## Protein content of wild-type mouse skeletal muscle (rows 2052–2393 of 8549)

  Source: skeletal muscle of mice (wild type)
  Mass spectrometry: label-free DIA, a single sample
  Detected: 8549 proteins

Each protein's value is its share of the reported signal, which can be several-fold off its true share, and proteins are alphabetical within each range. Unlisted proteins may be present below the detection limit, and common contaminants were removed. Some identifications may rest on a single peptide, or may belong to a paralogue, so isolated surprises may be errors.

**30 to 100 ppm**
  Abcb8, Mitochondrial potassium channel ATP-binding subunit
  Abhd14b, Putative protein-lysine deacylase ABHD14B
  Acat2, Acetyl-CoA acetyltransferase, cytosolic
  Acy1, Aminoacylase-1
  Adar, Double-stranded RNA-specific adenosine deaminase
  Adprs, ADP-ribosylhydrolase ARH3
  Adrm1, Proteasomal ubiquitin receptor ADRM1
  Agk, Acylglycerol kinase, mitochondrial
  Ahcyl1, S-adenosylhomocysteine hydrolase-like protein 1
  Akt1, RAC-alpha serine/threonine-protein kinase
  Akt2, RAC-beta serine/threonine-protein kinase
  Aldh1a1, Aldehyde dehydrogenase 1A1
  Aldh1l2, Mitochondrial 10-formyltetrahydrofolate dehydrogenase
  Amacr, Alpha-methylacyl-CoA racemase
  Ambp, Protein AMBP
  Ank1, Ankyrin-1
  Ap1g1, AP-1 complex subunit gamma-1
  Aqp4, Aquaporin-4
  Arfgap2, ADP-ribosylation factor GTPase-activating protein 2
  Arg1, Arginase-1
  Arhgap17, Rho GTPase-activating protein 17
  Arhgap32, Rho GTPase-activating protein 32
  Arih1, E3 ubiquitin-protein ligase ARIH1
  Arl8b, ADP-ribosylation factor-like protein 8B
  Armc1, Armadillo repeat-containing protein 1
  Asah1, Acid ceramidase
  Atg7, Ubiquitin-like modifier-activating enzyme ATG7
  Atp2b1, Plasma membrane calcium-transporting ATPase 1
  Atp6v1c1, V-type proton ATPase subunit C 1
  Atpaf2, ATP synthase mitochondrial F1 complex assembly factor 2
  Banf1, Barrier-to-autointegration factor
  Baz2a, Bromodomain adjacent to zinc finger domain protein 2A
  Bckdha, 2-oxoisovalerate dehydrogenase subunit alpha, mitochondrial
  Bnip1, Vesicle transport protein SEC20
  Bola3, BolA-like protein 3
  C15orf40, UPF0235 protein C15orf40 homolog
  Cab39l, Calcium-binding protein 39-like
  Carnmt1, Carnosine N-methyltransferase
  Cat, Catalase
  Cbx5, Chromobox protein homolog 5
  Ccar1, Cell division cycle and apoptosis regulator protein 1
  Ccdc134, Coiled-coil domain-containing protein 134
  Cd151, CD151 antigen
  Cdc123, Translation initiation factor eIF2 assembly protein
  Cdk5, Cyclin-dependent kinase 5
  Celf2, CUGBP Elav-like family member 2
  Cep350, Centrosome-associated protein 350
  Cept1, Choline/ethanolaminephosphotransferase 1
  Cfh, Complement factor H
  Chd5, Chromodomain-helicase-DNA-binding protein 5
  Chmp1b1, Charged multivesicular body protein 1B1
  Chmp3, Charged multivesicular body protein 3
  Chpt1, Cholinephosphotransferase 1
  Ciapin1, Anamorsin
  Ckap5, Cytoskeleton-associated protein 5
  Clasp1, CLIP-associating protein 1
  Clic5, Chloride intracellular channel protein 5
  Clptm1, Putative lipid scramblase CLPTM1
  Cltb, Clathrin light chain B
  Cmya5, Cardiomyopathy-associated protein 5
  Cnbp, CCHC-type zinc finger nucleic acid binding protein
  Cnnm4, Metal transporter CNNM4
  Coa7, Cytochrome c oxidase assembly factor 7
  Copz1, Coatomer subunit zeta-1
  Coro7, Coronin-7
  Cpped1, Serine/threonine-protein phosphatase CPPED1
  Cpsf6, Cleavage and polyadenylation specificity factor subunit 6
  Csnk1a1, Casein kinase I isoform alpha
  Ctnnb1, Catenin beta-1
  Cul4a, Cullin-4A
  Cygb, Cytoglobin
  Cyria, CYFIP-related Rac1 interactor A
  Czib, CXXC motif containing zinc binding protein
  Dab2, Disabled homolog 2
  Dcps, m7GpppX diphosphatase
  Dctn5, Dynactin subunit 5
  Dcun1d2, DCN1-like protein 2
  Dffa, DNA fragmentation factor subunit alpha
  Dhrs1, Dehydrogenase/reductase SDR family member 1
  Diaph1, Protein diaphanous homolog 1
  Dlgap4, Disks large-associated protein 4
  Dnaja1, DnaJ homolog subfamily A member 1
  Dnajb11, DnaJ homolog subfamily B member 11
  Dnajc11, DnaJ homolog subfamily C member 11
  Dnajc15, DnaJ homolog subfamily C member 15
  Dnajc7, DnaJ homolog subfamily C member 7
  Dnajc8, DnaJ homolog subfamily C member 8
  Dusp28, Dual specificity phosphatase 28
  Dync1li1, Cytoplasmic dynein 1 light intermediate chain 1
  Dync1li2, Cytoplasmic dynein 1 light intermediate chain 2
  Eef1e1, Eukaryotic translation elongation factor 1 epsilon-1
  Efhd2, EF-hand domain-containing protein D2
  Eif2b2, Translation initiation factor eIF2B subunit beta
  Eif2b5, Translation initiation factor eIF2B subunit epsilon
  Emc4, ER membrane protein complex subunit 4
  Emc7, Endoplasmic reticulum membrane protein complex subunit 7
  Emc8, ER membrane protein complex subunit 8
  Emc9, ER membrane protein complex subunit 9
  Engase, Cytosolic endo-beta-N-acetylglucosaminidase
  Epb41, Protein 4.1
  Epb41l2, Band 4.1-like protein 2
  Eps15, Epidermal growth factor receptor substrate 15
  Erlin2, Erlin-2
  Exosc3, Exosome complex component RRP40
  Fahd2a, Oxaloacetate tautomerase Fahd2a, mitochondrial
  Fam98b, Protein FAM98B
  Fap, Prolyl endopeptidase FAP
  Fdps, Farnesyl pyrophosphate synthase
  Fdx2, Ferredoxin-2, mitochondrial
  Fez2, Fasciculation and elongation protein zeta-2
  Fgl2, Fibroleukin
  Fkbp10, Peptidyl-prolyl cis-trans isomerase FKBP10
  Fkbp4, Peptidyl-prolyl cis-trans isomerase FKBP4
  Flad1, FAD synthase
  Flot1, Flotillin-1
  Fn1, Fibronectin
  Fnta, Protein farnesyltransferase/geranylgeranyltransferase type-1 subunit alpha
  Galk2, N-acetylgalactosamine kinase
  Gcdh, Glutaryl-CoA dehydrogenase, mitochondrial
  Gclm, Glutamate--cysteine ligase regulatory subunit
  Gigyf1, GRB10-interacting GYF protein 1
  Glul, Glutamine synthetase
  Gmfb, Glia maturation factor beta
  Gnpda1, Glucosamine-6-phosphate deaminase 1
  Golga3, Golgin subfamily A member 3
  Golga4, Golgin subfamily A member 4
  Gorasp2, Golgi reassembly-stacking protein 2
  Gpt2, Alanine aminotransferase 2
  Grcc10, Protein C10
  Grsf1, G-rich sequence factor 1
  Gsta4, Glutathione S-transferase A4
  Gstk1, Glutathione S-transferase kappa 1
  Gstt1, Glutathione S-transferase theta-1
  Gucy1b1, Guanylate cyclase soluble subunit beta-1
  H2-Aa, H-2 class II histocompatibility antigen, A-B alpha chain
  H2-K1, H-2 class I histocompatibility antigen, K-B alpha chain
  H3-5/H3-3a, Histone H3.3C
  Hdac1, Histone deacetylase 1
  Hddc2, 5'-deoxynucleotidase HDDC2
  Heatr6, HEAT repeat-containing protein 6
  Herc4, Probable E3 ubiquitin-protein ligase HERC4
  Hk1, Hexokinase-1
  Hook3, Protein Hook homolog 3
  Hsd17b12, Very-long-chain 3-oxoacyl-CoA reductase
  Hspa13, Heat shock 70 kDa protein 13
  Hspa1b/Hspa1a, Heat shock 70 kDa protein 1B
  Ifi30, Gamma-interferon-inducible lysosomal thiol reductase
  Ilf2, Interleukin enhancer-binding factor 2
  Inhca, Inhibitor of carbonic anhydrase
  Ipo4, Importin-4
  Irf3, Interferon regulatory factor 3
  Isoc1, Isochorismatase domain-containing protein 1
  Itga1, Integrin alpha-1
  Itga2b, Integrin alpha-IIb
  Itgav, Integrin alpha-V
  Itih1, Inter-alpha-trypsin inhibitor heavy chain H1
  Itih2, Inter-alpha-trypsin inhibitor heavy chain H2
  Krt20, Keratin, type I cytoskeletal 20
  Kyat1, Kynurenine--oxoglutarate transaminase 1
  Lamtor1, Ragulator complex protein LAMTOR1
  Lamtor3, Ragulator complex protein LAMTOR3
  Lancl1, Glutathione S-transferase LANCL1
  Lars2, Probable leucine--tRNA ligase, mitochondrial
  Lin7c, Protein lin-7 homolog C
  Lipe, Hormone-sensitive lipase
  Lrrfip2, Leucine-rich repeat flightless-interacting protein 2
  Lsm14a, Protein LSM14 homolog A
  Ly6e, Lymphocyte antigen 6E
  Lyrm7, Complex III assembly factor LYRM7
  Lyve1, Lymphatic vessel endothelial hyaluronic acid receptor 1
  Lyz1, Lysozyme C-1
  Lyz2, Lysozyme C-2
  Map1s, Microtubule-associated protein 1S
  Mapk12, Mitogen-activated protein kinase 12
  Mavs, Mitochondrial antiviral-signaling protein
  Mcat, Malonyl-CoA-acyl carrier protein transacylase, mitochondrial
  Mcm2, DNA replication licensing factor MCM2
  Mettl26, Methyltransferase-like 26
  Micos10, MICOS complex subunit Mic10
  Mif4gd, MIF4G domain-containing protein
  Minpp1, Multiple inositol polyphosphate phosphatase 1
  Mkrn2, E3 ubiquitin-protein ligase makorin-2
  Mlip, Muscular LMNA-interacting protein
  Mlycd, Malonyl-CoA decarboxylase, mitochondrial
  Mpp1, 55 kDa erythrocyte membrane protein
  Mpv17, Mitochondrial inner membrane protein Mpv17
  Mrpl10, Large ribosomal subunit protein uL10m
  Mrpl16, Large ribosomal subunit protein uL16m
  Mrpl17, Large ribosomal subunit protein bL17m
  Mrpl22, Large ribosomal subunit protein uL22m
  Mrpl23, Large ribosomal subunit protein uL23m
  Mrpl33, Large ribosomal subunit protein bL33m
  Mrpl4, Large ribosomal subunit protein uL4m
  Mrpl54, Large ribosomal subunit protein mL54
  Mrpl58, Large ribosomal subunit protein mL62
  Mrps17, Small ribosomal subunit protein uS17m
  Mrps22, Small ribosomal subunit protein mS22
  Mrps24, Small ribosomal subunit protein uS3m
  Mrps5, Small ribosomal subunit protein uS5m
  mt-Nd2, NADH-ubiquinone oxidoreductase chain 2
  Mtfr1l, Mitochondrial fission regulator 1-like
  Mtx1, Metaxin-1
  Mydgf, Myeloid-derived growth factor
  Myh6, Myosin-6
  Myh9, Myosin-9
  Naa16, N-alpha-acetyltransferase 16, NatA auxiliary subunit
  Nefl, Neurofilament light polypeptide
  Nherf2, Na(+)/H(+) exchange regulatory cofactor NHE-RF2
  Nisch, Nischarin
  Nmt1, Glycylpeptide N-tetradecanoyltransferase 1
  Nqo2, Ribosyldihydronicotinamide dehydrogenase [quinone]
  Nrbp1, Nuclear receptor-binding protein
  Nt5c2, Cytosolic purine 5'-nucleotidase
  Nt5c3b, 7-methylguanosine phosphate-specific 5'-nucleotidase
  Nt5dc3, 5'-nucleotidase domain-containing protein 3
  Nucb2, Nucleobindin-2
  Nudt7, Peroxisomal coenzyme A diphosphatase NUDT7
  Numa1, Nuclear mitotic apparatus protein 1
  Nup93, Nuclear pore complex protein Nup93
  Obsl1, Obscurin-like protein 1
  Oplah, 5-oxoprolinase
  Osbpl9, Oxysterol-binding protein-related protein 9
  Otud6b, Deubiquitinase OTUD6B
  Pafah1b1, Platelet-activating factor acetylhydrolase IB subunit beta
  Palmd, Palmdelphin
  Pank4, 4'-phosphopantetheine phosphatase
  Parva, Alpha-parvin
  Pcbp3, Poly(rC)-binding protein 3
  Pcmtd2, Protein-L-isoaspartate O-methyltransferase domain-containing protein 2
  Pcna, Proliferating cell nuclear antigen
  Pcyt2, Ethanolamine-phosphate cytidylyltransferase
  Pdk1, [Pyruvate dehydrogenase (acetyl-transferring)] kinase isozyme 1, mitochondrial
  Pdp1, [Pyruvate dehydrogenase [acetyl-transferring]]-phosphatase 1, mitochondrial
  Pgm5, Phosphoglucomutase-like protein 5
  Phospho1, Phosphoethanolamine/phosphocholine phosphatase
  Pi4ka, Phosphatidylinositol 4-kinase alpha
  Picalm, Phosphatidylinositol-binding clathrin assembly protein
  Pip4k2b, Phosphatidylinositol 5-phosphate 4-kinase type-2 beta
  Plaa, Phospholipase A-2-activating protein
  Podxl, Podocalyxin
  Polb, DNA polymerase beta
  Polr1c, DNA-directed RNA polymerases I and III subunit RPAC1
  Pon3, Serum paraoxonase/lactonase 3
  Popdc1, Popeye domain-containing protein 1
  Ppm1f, Protein phosphatase 1F
  Ppp1r27, Protein phosphatase 1 regulatory subunit 27
  Ppp2r5c, Serine/threonine-protein phosphatase 2A 56 kDa regulatory subunit gamma isoform
  Prkag1, 5'-AMP-activated protein kinase subunit gamma-1
  Prmt8, Protein arginine N-methyltransferase 8
  Prps1, Ribose-phosphate pyrophosphokinase 1
  Prrc1, Protein PRRC1
  Psmb8, Proteasome subunit beta type-8
  Psmg1, Proteasome assembly chaperone 1
  Psmg2, Proteasome assembly chaperone 2
  Ptma, Prothymosin alpha
  Pxdn, Peroxidasin homolog
  Pxmp2, Peroxisomal membrane protein 2
  R3hdm2, R3H domain-containing protein 2
  Rab11a, Ras-related protein Rab-11A
  Rab5if, GEL complex subunit OPTI
  Raly, RNA-binding protein Raly
  Ranbp2, E3 SUMO-protein ligase RanBP2
  Rap2c, Ras-related protein Rap-2c
  Rasip1, Ras-interacting protein 1
  Rbbp9, Serine hydrolase RBBP9
  Rbm20, RNA-binding protein 20
  Rbm38, RNA-binding protein 38
  Rbm8a, RNA-binding protein 8A
  Rer1, Protein RER1
  Retreg1, Reticulophagy regulator 1
  Rfk, Riboflavin kinase
  Rhog, Rho-related GTP-binding protein RhoG
  Rnf14, E3 ubiquitin-protein ligase RNF14
  Rsl1d1, Ribosomal L1 domain-containing protein 1
  Rufy3, Protein RUFY3
  Rwdd1, RWD domain-containing protein 1
  S100a1, Protein S100-A1
  Sbds, Ribosome maturation protein SBDS
  Scfd1, Sec1 family domain-containing protein 1
  Scn4a, Sodium channel protein type 4 subunit alpha
  Scn4b, Sodium channel regulatory subunit beta-4
  Sec61a1, Protein transport protein Sec61 subunit alpha isoform 1
  Sephs1, Selenide, water dikinase 1
  Serpinb6, Serpin B6
  Sf3b6, Splicing factor 3B subunit 6
  Sh3bgrl3, SH3 domain-binding glutamic acid-rich-like protein 3
  Sh3gl1, Endophilin-A2
  Shisa4, Protein shisa-4
  Smdt1, Essential MCU regulator, mitochondrial
  Snrnp200, U5 small nuclear ribonucleoprotein 200 kDa helicase
  Snrnp40, U5 small nuclear ribonucleoprotein 40 kDa protein
  Spag7, Sperm-associated antigen 7
  Spast, Spastin
  Sppl2a, Signal peptide peptidase-like 2A
  Srsf6, Serine/arginine-rich splicing factor 6
  Sspn, Sarcospan
  Stx7, Syntaxin-7
  Suclg2, Succinate--CoA ligase [GDP-forming] subunit beta, mitochondrial
  Sult1a1, Sulfotransferase 1A1
  Suox, Sulfite oxidase, mitochondrial
  Tagln, Transgelin
  Tap1, Antigen peptide transporter 1
  Tbca, Tubulin-specific chaperone A
  Tbcel, Tubulin-specific chaperone cofactor E-like protein
  Tbl2, Transducin beta-like protein 2
  Tceal5, Transcription elongation factor A protein-like 5
  Thrsp, Thyroid hormone-inducible hepatic protein
  Timm21, Mitochondrial import inner membrane translocase subunit Tim21
  Timm9, Mitochondrial import inner membrane translocase subunit Tim9
  Tm9sf3, Transmembrane 9 superfamily member 3
  Tma7, Translation machinery-associated protein 7
  Tmed1, Transmembrane emp24 domain-containing protein 1
  Tmed4, Transmembrane emp24 domain-containing protein 4
  Tmem123, Porimin
  Tmem205, Transmembrane protein 205
  Tom1, Target of Myb1 membrane trafficking protein
  Tomm22, Mitochondrial import receptor subunit TOM22 homolog
  Tor2a, Torsin-2A
  Tpr, Nucleoprotein TPR
  Trim47, E3 ubiquitin-protein ligase TRIM47
  Tsc22d4, TSC22 domain family protein 4
  Tsnax, Translin-associated protein X
  Tstd3, Thiosulfate sulfurtransferase/rhodanese-like domain-containing protein 3
  Ttc38, Tetratricopeptide repeat protein 38
  Ttc9c, Tetratricopeptide repeat protein 9C
  Tubg2, Tubulin gamma-2 chain
  Txndc12, Thioredoxin domain-containing protein 12
  U2af1, Splicing factor U2AF 35 kDa subunit
  Uba2, SUMO-activating enzyme subunit 2
  Ubac1, Ubiquitin-associated domain-containing protein 1
  Ube2g1, Ubiquitin-conjugating enzyme E2 G1
  Ube2o, (E3-independent) E2 ubiquitin-conjugating enzyme UBE2O
  Ublcp1, Ubiquitin-like domain-containing CTD phosphatase 1
  Uqcc6, Ubiquinol-cytochrome c reductase complex assembly factor 6
  Usp13, Ubiquitin carboxyl-terminal hydrolase 13
  Uxt, Protein UXT
  Vma22, Vacuolar ATPase assembly protein VMA22
  Vps25, Vacuolar protein-sorting-associated protein 25
  Vps26b, Vacuolar protein sorting-associated protein 26B
  Vps45, Vacuolar protein sorting-associated protein 45
  Yme1l1, ATP-dependent zinc metalloprotease YME1L1
  Zmpste24, CAAX prenyl protease 1 homolog